**CL 18:1_18:1_18:1_22:6**

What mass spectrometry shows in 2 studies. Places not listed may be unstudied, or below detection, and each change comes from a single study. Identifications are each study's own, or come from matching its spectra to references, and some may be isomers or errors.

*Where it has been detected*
• LS174T cells (Homo sapiens)	1 study
• brain (Mus musculus)	1 study
• eye (Mus musculus)	1 study

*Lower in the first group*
• Fads2 knockout vs wild type, in brain of 8-10 week old male C57BL/6J mice: 1.8× (n=3)